## CENPU – Centromere protein U, Homo sapiens

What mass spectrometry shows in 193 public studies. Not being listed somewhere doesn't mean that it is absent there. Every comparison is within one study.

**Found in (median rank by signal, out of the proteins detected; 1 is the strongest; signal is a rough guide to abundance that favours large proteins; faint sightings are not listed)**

- germinal vesicle oocytes  rank 1600 of 6000 (1 study)
- 2-cell embryo  rank 1600 of 6100 (1 study)
- skeletal muscle fibers  rank 1400 of 3200 (1 study)
- Flp-In T-REx 293 cells  rank 2300 of 8300 (1 study)
- NALM-6 cells  rank 2600 of 8100 (1 study)
- KM12SM cells  rank 2600 of 6700 (1 study)
- blastocyst  rank 2400 of 5800 (1 study)
- HMC3 cells  rank 2900 of 8100 (2 studies, 2400 to 3400)
- T-ALL cells  rank 3000 of 7500 (1 study)
- CD4+ T cells  rank 3200 of 7700 (2 studies, 2800 to 3500)
- 1BR3-hTERT cells  rank 3200 of 7400 (1 study)
- OCI-Ly1 cells  rank 3300 of 7900 (1 study)
- T-REx-293 cells  rank 3600 of 8900 (1 study)
- BeWo b30 cells  rank 2500 of 4000 (1 study)
- HL-60 cells  rank 3100 of 5900 (1 study)
- MOLT-4 cells  rank 3000 of 5600 (2 studies, 2800 to 3200)
- MEL202 R625G-DEG cells  rank 3700 of 7900 (1 study)
- TIG-3 cells  rank 3500 of 6700 (1 study)
- U937 cells  rank 3300 of 5800 (2 studies, 2700 to 3900)
- Hs 578T cells  rank 3200 of 5500 (1 study)
- SEM cells  rank 3900 of 8100 (1 study)
- KM12C cells  rank 3600 of 6800 (1 study)
- CD8+ CAR-T cells  rank 3500 of 6400 (1 study)
- H460 cells  rank 3600 of 6500 (1 study)
- lymphoma cell lines  rank 4300 of 9100 (1 study)
- A549 cells  rank 4100 of 8000 (3 studies, 3300 to 5700)
- induced pluripotent stem cells  rank 4200 of 7900 (6 studies, 2400 to 5100)
- 22Rv1 cells  rank 3700 of 6100 (2 studies, 3100 to 4300)
- HEK293 cells  rank 4200 of 7600 (14 studies, middle half 3700 to 4800)
- SNU-C5 cells (Homo sapiens with Escherichia coli)  rank 4600 of 9100 (1 study)
- SNU-C5 cells  rank 4300 of 8000 (1 study)
- SU.86.86 cells  rank 4300 of 7900 (1 study)
- SK-MEL-28 cells  rank 5000 of 11000 (1 study)
- embryoid bodies  rank 4800 of 9500 (1 study)
- KYSE-270 cells  rank 4500 of 8300 (1 study)
- K562 cells  rank 4300 of 7500 (11 studies, middle half 3600 to 4700)
- SW620 cells  rank 4300 of 7300 (2 studies, 3300 to 5400)
- PEO1 cells  rank 4000 of 6300 (1 study)
- HPAC cells  rank 4000 of 6100 (1 study)
- RS4;11 cells  rank 3900 of 5800 (1 study)
- Ishikawa cells  rank 4300 of 6800 (1 study)
- 1321N1 cells  rank 5400 of 11000 (1 study)
- D283 Med cells  rank 5100 of 9600 (1 study)
- fibroblasts  rank 4500 of 7500 (2 studies, 4100 to 4900)
- MDA-MB-231 cells  rank 4600 of 7700 (7 studies, 2500 to 5900)
- Jurkat cells  rank 4500 of 7500 (7 studies, 3400 to 4900)
- HEK293T cells  rank 4600 of 7800 (9 studies, middle half 3800 to 5300)
- SUM159PT cells  rank 4500 of 7200 (1 study)
- 293T cells (Homo sapiens with Severe acute respiratory syndrome coronavirus 2)  rank 4600 of 7600 (1 study)
- JJN-3 cells  rank 4900 of 8400 (1 study)
- AML cells  rank 4100 of 6000 (1 study)
- glioma stem cells  rank 4900 of 8500 (2 studies, 3500 to 6300)
- PANC-1 cells  rank 4100 of 5900 (1 study)
- KBM-7 cells  rank 4700 of 7500 (1 study)
- iPSC-derived cardiomyocytes  rank 5600 of 11000 (1 study)
- U2OS cells  rank 4800 of 7800 (4 studies, 3100 to 5200)
- 293T cells  rank 4700 of 7600 (1 study)
- LS180 cells  rank 5700 of 11000 (1 study)
- A375 cells  rank 4900 of 8000 (3 studies, 2400 to 5300)
- colorectal cancer organoids  rank 4300 of 6200 (1 study)
- BT-549 cells  rank 4700 of 7500 (1 study)
- HT-1080 cells  rank 5100 of 8500 (2 studies, 4700 to 5400)
- NCI-H929 cells  rank 5100 of 8500 (1 study)
- EBC-1 cells  rank 4600 of 7100 (1 study)
- LPS141 cells  rank 5000 of 8200 (1 study)
- DLD-1 cells  rank 5300 of 9300 (2 studies, 5300 to 5400)
- LP-1 cells  rank 5000 of 8100 (1 study)
- HaCaT cells  rank 5000 of 8100 (2 studies, 3800 to 6200)
- TEX cells  rank 4600 of 6800 (1 study)
- MCF7 cells  rank 5000 of 8100 (4 studies, 4600 to 5700)
- Huh7 cells (Homo sapiens with Severe acute respiratory syndrome coronavirus 2)  rank 4900 of 7600 (1 study)
- HepG2 cells  rank 5100 of 8200 (1 study)
- SK-MEL-147 cells  rank 5100 of 8000 (1 study)
- fibroblasts (Homo sapiens with Murine respirovirus)  rank 4900 of 7300 (1 study)
- HCT116 cells  rank 5200 of 8400 (4 studies, 4700 to 6100)
- MDA-MB-468 cells  rank 5900 of 11000 (1 study)
- OV231 cells  rank 4800 of 7200 (1 study)
- H441 cells  rank 5000 of 7700 (2 studies, 4800 to 5300)
- MIA PaCa-2 cells  rank 5100 of 7800 (2 studies, 4300 to 5900)
- THP-1 cells  rank 4900 of 7100 (1 study)
- MM.1S cells  rank 5300 of 8300 (1 study)
- Huh7 cells  rank 5100 of 7600 (5 studies, 4400 to 6900)
- SH-SY5Y cells  rank 5700 of 9400 (3 studies, 5500 to 6200)
- HAP1 cells  rank 5200 of 7600 (5 studies, 3400 to 5600)
- BT-20 cells  rank 5400 of 8100 (1 study)
- prostate cancer cells  rank 5900 of 9600 (1 study)
- OPM-2 cells  rank 5500 of 8100 (1 study)
- A549 cells (Homo sapiens with Influenza A virus)  rank 5700 of 8600 (1 study)
- A431 cells  rank 5500 of 7900 (1 study)
- LNCaP cells  rank 6000 of 8800 (1 study)
- trophectoderm-like cells  rank 5900 of 8600 (1 study)
- NCI-H660 cells  rank 6200 of 9500 (1 study)
- OVCAR-3 cells  rank 6000 of 8700 (2 studies, 5100 to 6800)
- HT-29 cells  rank 6300 of 9400 (2 studies, 6200 to 6300)
- foreskin fibroblasts  rank 6100 of 9000 (1 study)
- embryonic stem cells  rank 6200 of 9000 (3 studies, 4300 to 6200)
- iPSC-derived macrophages  rank 6300 of 9100 (1 study)
- PC-3 cells  rank 6300 of 9000 (1 study)

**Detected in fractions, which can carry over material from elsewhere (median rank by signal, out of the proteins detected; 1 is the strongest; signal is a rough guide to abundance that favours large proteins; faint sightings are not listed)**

- RPE1 cells, chromatin  rank 1200 of 4600 (1 study)

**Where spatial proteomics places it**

- nucleus  U2OS cells, NCI-H1568 cells, NCI-H1975 cells, NCI-H2009 cells, NCI-H727 cells, Flp-In 293 cells, CFBE41o- cells

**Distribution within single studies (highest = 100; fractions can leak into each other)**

- HPB-ALL cells 100, RPMI-8402 cells 78, MHH-CALL-3 cells 77, KARPAS-45 cells 72, down to TALL-104 cells 36
- SU.86.86 cells 100, KYSE-270 cells 82, COR-L24 cells 34, TT cells 4
- PH5CM-LTb1 cells 100, PH5CH-LTm cells 82, PH5CH cells 70, HLE cells 59, down to SNU-182 cells 4

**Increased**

- primary B cells isolated from human peripheral blood and cultured; EBV infection (2 days) vs uninfected: 1.5× (n=3)
- primary B cells isolated from human peripheral blood and cultured; EBV infection (4 days) vs uninfected: 5.5× (n=3)
- primary B cells isolated from human peripheral blood and cultured; EBV infection (7 days) vs uninfected: 5.9× (n=3)
- primary B cells isolated from human peripheral blood and cultured; EBV infection (14 days) vs uninfected: 5.4× (n=3)
- primary B cells isolated from human peripheral blood and cultured; EBV infection (28 days) vs uninfected: 5× (n=3)
- crude chromatin fraction of human HEK293 cells; heat shock followed by recovery vs control: 1.6× (n=3)
- human HEK293T cells; MLN4924 (2 µM, 24 h) vs DMSO: 1.8× (n=3)
- human HEK293T cells; MG132 vs DMSO in complete medium: 2.7× (n=4)
- human HEK293T cells; MG132 vs DMSO in cysteine-free medium: 1.9× (n=4)
- human HT-1080 cells; NCGC-6782 (1 µM, 24 h) vs DMSO: 1.6× (n=4)
- human hTERT-RPE-1 cells synchronised with palbociclib; 6 h (S phase) vs 0 h after release from palbociclib arrest: 2× (n=2)
- human hTERT-RPE-1 cells synchronised with palbociclib; 10 h (G2) vs 0 h after release from palbociclib arrest: 2× (n=2)
- human hTERT-RPE-1 cells synchronised with palbociclib; 15 h (M/early G1) vs 0 h after release from palbociclib arrest: 1.6× (n=2)
- human IMR90 lung fibroblasts; 8 uM Bortezomib (4 h) vs untreated, senescent cells: 1.7× (n=4)
- human induced pluripotent stem cells 201B7 vs human dermal fibroblasts HDF1388 in culture; iPSC 201B7 vs parental dermal fibroblasts: quantified only in iPSC (n=3)
- human K029A melanoma cells; pitavastatin plus GGPP vs pitavastatin alone, in BRAF-inhibitor resistant cells: 1.6× (n=3)
- early-stage non-small cell lung cancer tumours; squamous cell carcinoma vs adenocarcinoma: 1.6× (n=32)
- early-stage non-small cell lung cancer tumours; large cell carcinoma vs adenocarcinoma: 1.6× (n=22)
- early-stage non-small cell lung cancer tumours; large cell neuroendocrine carcinoma vs adenocarcinoma: 2.6× (n=10)
- human LX2 hepatic stellate cells; A-83-01 vs no inhibitor, both with TGFb: 1.8× (n=3)
- human pancreatic ductal adenocarcinoma cells; sotorasib plus JWJ-01-306 vs sotorasib alone (5 days): 1.6× (n=3)
- human PaTu-8988T pancreatic cancer cells; 5 uM brequinar (24 h) vs DMSO: 1.3× (n=3)
- PMA-differentiated human THP-1 macrophages; MVA infection (12 h) vs mock-infected (12 h): 1.6× (n=2)
- PMA-differentiated human THP-1 macrophages; MVA infection with cytosine arabinoside (12 h) vs mock-infected (12 h): 1.7× (n=2)
- human U251 glioblastoma cells under continuous temozolomide treatment; temozolomide for 3 days vs untreated: 1.5× (n=5)
- human U251 glioblastoma cells under continuous temozolomide treatment; temozolomide for 6 days vs untreated: 1.6× (n=5)
- human U-2 OS osteosarcoma cells; 32 °C vs 37 °C in CPSF6 knockdown cells: 1.6× (n=4)
- chromatin fraction of human U2OS cells; H2O2 (60 min) vs untreated: 2.1× (n=4)

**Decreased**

- human 1BR3-hTERT immortalized fibroblasts; 6 Gy irradiation (48 h) vs untreated, in PBRM1 knockout cells: 2.6× (n=2)
- human A375 melanoma cells; vemurafenib (24 h) vs untreated: 1.6× (n=3)
- human A375 melanoma cells; riboflavin-deficient vs 1 µM riboflavin medium, 144 h: 2× (n=5)
- BRAF-inhibitor-resistant human A375R melanoma cells selected with PLX4032; CR-1-31-B (10 nM, 36 h) vs DMSO: 1.6× (n=4)
- human A431 epidermoid carcinoma cells; gefitinib (48 h) vs untreated, both with control siRNA: 1.4× (n=3)
- human A549 lung adenocarcinoma cells; bleomycin (60 ug/mL, 72 h) vs DMSO control: quantified only in DMSO control (n=5)
- 10-week cortical organoids differentiated from human induced pluripotent stem cells vs human induced pluripotent stem cells (UCLiOO017-A-1 line); cortical organoids (IDMA medium) vs undifferentiated iPSCs: quantified only in iPSC (n=3)
- cultured human cells; FBL knockdown vs scrambled control, 96 h: 1.5× (n=3)
- embryoid bodies differentiated from human HS980 embryonic stem cells vs human HS980 embryonic stem cells; embryoid body differentiation vs undifferentiated stem cells: 1.4× (n=3)
- patient-derived GNS166 glioma stem cells cultured as adherent neural stem cell cultures; 5 µM FRB44 vs untreated: 1.8× (n=4)
- patient-derived GNS166 glioma stem cells cultured as adherent neural stem cell cultures; 5 µM FRB56 vs untreated: 1.9× (n=4)
- human HCT-116 colon cancer cells; CB039 (24 h) vs DMSO: 2.9× (n=4)
- human HCT-116 colon cancer cells; CB093 (24 h) vs DMSO: 1.7× (n=4)
- human HEK293 cells; BI03058451 (1 µM, 24 h) vs DMSO: 1.4× (n=3)
- human HEK293 cells; cycloheximide (100 µg/ml, 24 h) vs DMSO: 1.5× (n=3)
- human HEK293 cells; CC-885 (1 µM, 24 h) vs DMSO: 1.5× (n=3)
- human HEK293T cells; cysteine-free medium vs complete medium (24 h): 1.8× (n=4)
- human HT29 colorectal cancer cells; PHD2 and GSTP1 double knockout vs control: 1.7× (n=3)
- NP-40-insoluble fraction of human IMR90 lung fibroblasts; replicative senescent vs proliferative, both ATP-supplemented: 2.1× (n=4)
- total lysate of human IMR90 lung fibroblasts; replicative senescent vs proliferative: quantified only in Proliferative (n=4)
- proliferative early-passage human IMR90 lung fibroblasts; Inflachromene (5 days) vs untreated: quantified only in untreated (n=3)
- proliferative early-passage human IMR90 lung fibroblasts; DMAG-17 (3 days) vs untreated: 1.9× (n=3)
- proliferative early-passage human IMR90 lung fibroblasts; serum starvation (0.01% FBS, 1 day) vs complete medium: quantified only in untreated (n=3)
- human IMR90 lung fibroblasts; replicative senescence vs proliferative cells: 2.2× (n=4)
- human IMR90 lung fibroblasts; replicative senescence vs proliferative: 1.9× (n=4)
- human IMR90 lung fibroblasts; replicative senescence vs proliferative, both treated with 8 uM Bortezomib for 4 h: 1.7× (n=4)
- H9 human embryonic stem cells differentiating into induced neurons by NGN2 induction; day 2 vs day 0 of neuronal differentiation: 1.5× (n=2)
- H9 human embryonic stem cells differentiating into induced neurons by NGN2 induction; day 4 vs day 0 of neuronal differentiation: 2.4× (n=2)
- H9 human embryonic stem cells differentiating into induced neurons by NGN2 induction; day 6 vs day 0 of neuronal differentiation: 2.1× (n=2)
- H9 human embryonic stem cells differentiating into induced neurons by NGN2 induction; day 8 vs day 0 of neuronal differentiation: 4.1× (n=2); this study has 2 more such comparisons
- human iPSC-derived cells carrying doxycycline-inducible NGN2, cultured feeder-free; day 7 of neuronal induction vs undifferentiated iPSCs: quantified only in iPSC (n=3)
- human iPSC-derived cardiomyocytes; day 60 vs day 5 of maturation, cTnC D65A mutant: quantified only in D65A day 5 (n=3)
- human induced pluripotent stem cells differentiated into keratinocytes in culture; day 17 of differentiation vs day 0: 1.5× (n=5)
- human KOLF2.1J iPSCs differentiated into neurons in culture; day 7 of neuronal differentiation vs undifferentiated iPSCs: 1.6× (n=5)
- human KOLF2.1J iPSCs differentiated into neurons in culture; day 10 of neuronal differentiation vs undifferentiated iPSCs: 5.5× (n=5)
- human KOLF2.1J iPSCs differentiated into neurons in culture; day 14 of neuronal differentiation vs undifferentiated iPSCs: 6× (n=5)
- human KOLF2.1J iPSCs differentiated into neurons in culture; day 21 of neuronal differentiation vs undifferentiated iPSCs: 5.4× (n=5)
- human KOLF2.1J iPSCs differentiated into neurons in culture; day 28 of neuronal differentiation vs undifferentiated iPSCs: 10× (n=5)
- human NGN3-inducible iPSC-derived neurons (NGN3m line) differentiated in culture; day 1 vs day 0 of doxycycline-induced NGN3 differentiation: 1.6× (n=3)
- human NGN3-inducible iPSC-derived neurons (NGN3m line) differentiated in culture; day 3 vs day 0 of doxycycline-induced NGN3 differentiation: 1.5× (n=3)
- human NGN3-inducible iPSC-derived neurons (NGN3m line) differentiated in culture; day 5 vs day 0 of doxycycline-induced NGN3 differentiation: 1.6× (n=3)
- human Ff-I01 iPSCs differentiated into hepatocyte-like cells in 2D culture; day 9 of differentiation vs day 0 iPSCs: 1.5× (n=3)
- human Ff-I01 iPSCs differentiated into hepatocyte-like cells in 2D culture; day 11 of differentiation vs day 0 iPSCs: 2.1× (n=3)
- human Ff-I01 iPSCs differentiated into hepatocyte-like cells in 2D culture; day 13 of differentiation vs day 0 iPSCs: 3.5× (n=3)
- human Ff-I01 iPSCs differentiated into hepatocyte-like cells in 2D culture; day 17 of differentiation vs day 0 iPSCs: 2.8× (n=2)
- human Ff-I01 iPSCs differentiated into hepatocyte-like cells in 2D culture; day 21 of differentiation vs day 0 iPSCs: 5.6× (n=3)
- human K029A melanoma cells; pitavastatin (24 h) vs DMSO, in BRAF-inhibitor resistant cells: 1.7× (n=3)
- chronically BRAF-inhibitor adapted human K029A melanoma cells; pitavastatin (24 h) vs DMSO, in LacZ-expressing cells: 1.4× (n=3)
- human K562 cells with SNORD98 gene inactivated; PMA vs untreated, in SNORD98-inactivated cells: quantified only in SNORD98 KO untreated (n=4)
- human LNCaP cells; compound T (48 h) vs DMSO: 1.8× (n=3)
- human MDA-MB-231 breast cancer cells; CD44 siRNA knockdown vs control: 1.3× (n=3)
- human MDA-MB-231 breast cancer cells; palbociclib (7 days) vs DMSO, in serum-containing medium: 3.9× (n=2)
- human MDA-MB-231 breast cancer cells; palbociclib (7 days) vs DMSO, serum-free medium for the last 24 h: 3.9× (n=3)
- human MDA-MB-231 triple-negative breast cancer cells; radioresistant vs parental (radiosensitive): 2.3× (n=3)
- human MM.1S multiple myeloma cells; palbociclib (24 h) vs DMSO: 1.4× (n=2)
- human MOLM-14 acute myeloid leukemia cells; 100 nM crenolanib vs DMSO control: 1.4× (n=3)
- human NB1 neuroblastoma cells; ALKAL2 with lorlatinib vs ALKAL2 alone, 24 h: 1.6× (n=2)
- human NCI-H1944 lung adenocarcinoma cells; IFN-γ (48 h) vs no IFN-γ, both with PTP4A1 siRNA: 1.5× (n=3)
- human NCI-H660 cells; compound T (48 h) vs DMSO: 1.5× (n=3)
- human OMM2.5 uveal melanoma cells expressing Cas9 with a doxycycline-inducible CDS2 sgRNA; doxycycline-induced CDS2 knockout vs DMSO vehicle: 1.6× (n=3)
- human PANC-1 pancreatic cancer cells; RMC-7977 (168 h) vs DMSO: 1.6× (n=3)
- human PC3 cells; compound T (48 h) vs DMSO: 1.7× (n=3)
- human PSN1 pancreatic cancer cells; JNJ-64619178 plus indisulam (96 h) vs DMSO: 1.5× (n=8)
- human ReNcell neural stem cells differentiated into neurons; day 3 vs day 0 of neuronal induction, 2D culture: 4.5× (n=2)
- human ReNcell neural stem cells differentiated into neurons; day 8 vs day 0 of neuronal induction, 2D culture: 6.6× (n=2)
- human ReNcell neural stem cells differentiated into neurons; day 18 vs day 0 of neuronal induction, 2D culture: 3.3× (n=2)
- human ReNcell neural stem cells differentiated into neurons; day 3 vs day 0 of neuronal induction, 3D culture: 4.3× (n=2); this study has 2 more such comparisons
- human SH-SY5Y neuroblastoma cells; differentiation for 10 days vs undifferentiated, wild type: quantified only in WT undifferentiated (n=3)
- human SW1222 colorectal cancer cells; hypoxia vs normoxia, both at pH 6.4: 1.9× (n=3)
- human SW1222 colorectal cancer cells; acidic pH 6.4 vs pH 7.4, both in hypoxia: 1.6× (n=3)
- human U2OS osteosarcoma cells; Nutlin-3a (24 h) vs DMSO, in RFX7 knock-out cells: 2× (n=10)
- human VL-17A cells (HepG2 derivative overexpressing alcohol dehydrogenase and CYP2E1); 100 mM ethanol for 48 h vs untreated: 1.7× (n=5)

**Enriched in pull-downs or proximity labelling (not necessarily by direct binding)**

- RNA pull-downs from nuclear extract of human cultured cells; modified AMANZI A RNA pull-down vs sense control RNA pull-down: 2.2× (n=3)
- RNA pull-downs from nuclear extract of human cultured cells; unmodified AMANZI A RNA pull-down vs sense control RNA pull-down: 2.6× (n=3)
- RNA pull-downs from nuclear extract of human cultured cells; AMANZI G RNA pull-down vs sense control RNA pull-down: 2.3× (n=3)
- anti-HA pull-downs from human cultured cells arrested in mitosis with nocodazole and treated with BI-2536; PLK1-3HA pull-down vs control pull-down: 36× (n=6)
- anti-FLAG pull-downs from human HEK293T cells; Flag-YTHDC1 pull-down vs empty vector pull-down: 3.9× (n=3)
- immunoprecipitates from human U2OS cells; anti-SUMO2/3 IP vs control IgG IP, in wild-type cells: quantified only in WT SUMO2/3 IP (n=3)
- immunoprecipitates from human U2OS cells; anti-SUMO2/3 IP vs control IgG IP, in SENP3 knockout cells: quantified only in KO SUMO2/3 IP (n=3)
- streptavidin pull-downs from human U2OS Flp-In T-REx cells expressing TurboID fusions, induced with tetracycline for 24 h; TurboID-Δ40p53α pull-down vs TurboID alone: quantified only in Δ40p53α (n=3)

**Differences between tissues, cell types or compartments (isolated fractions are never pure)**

- Homo sapiens; HepG2 cells vs PH5CH hepatocytes: 3.6× lower (n=3)
- human neural stem cells; nucleus vs whole cell input: 1.6× higher (n=4)
- human neural stem cells; nucleus vs cytosol: 1.8× higher (n=4)

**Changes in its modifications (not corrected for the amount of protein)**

- S108 phosphorylation (Q71F23): human foreskin fibroblast HFF-1 cells; monkeypox virus infection (24 h) vs mock: 1.9× higher (n=5)
- S108 phosphorylation (Q71F23): human Jurkat T cells; activation for 6 h vs unstimulated: 2.3× higher (n=3)
- S108 phosphorylation (Q71F23): human RPE1 epithelial cells; DYRK1B-SFB overexpression (doxycycline, 36 h) vs DYRK1B control line: 1.4× lower (n=2)
- S111 phosphorylation (Q71F23): human RPE1 epithelial cells; DYRK1B-SFB overexpression (doxycycline, 36 h) vs DYRK1B control line: 1.7× lower (n=2)
- S124 phosphorylation (Q71F23): human BL-2 Burkitt lymphoma cells; 30 min anti-IgM stimulation vs unstimulated, both with DMSO solvent: 1.6× lower (n=2)
- S141 phosphorylation (Q71F23): human RPE-1 retinal pigment epithelial cells; DYRK1A(WT)-SFB overexpression vs parental: 2.4× lower (n=4)
- S141 phosphorylation (Q71F23): human RPE-1 retinal pigment epithelial cells; kinase-dead DYRK1A(K188R)-SFB vs wild-type DYRK1A-SFB overexpression: 2.3× higher (n=4)
- S194 phosphorylation (Q71F23): human cardiac myocytes (HCM) in culture; 10% serum (10 min) vs untreated: 2× higher (n=4)
- S194 phosphorylation (Q71F23): human HaCaT cells; 10% serum (10 min) vs untreated: 2.2× higher (n=4)
- S194 phosphorylation (Q71F23): human PANC-1 pancreatic carcinoma cells; vvDD-IL2 vaccinia virus infection vs mock: 1.4× lower (n=4)
- S194 phosphorylation (Q71F23): human pancreatic ductal adenocarcinoma cells; copanlisib (24 h) vs vehicle control (24 h): 2.1× lower (n=3)
- S204 phosphorylation (Q71F23): human pancreatic ductal adenocarcinoma cells; copanlisib (24 h) vs vehicle control (24 h): 2× lower (n=3)
- S204 phosphorylation (Q71F23): human pancreatic ductal adenocarcinoma cells; copanlisib plus subasumstat (24 h) vs vehicle control (24 h): 1.8× lower (n=3)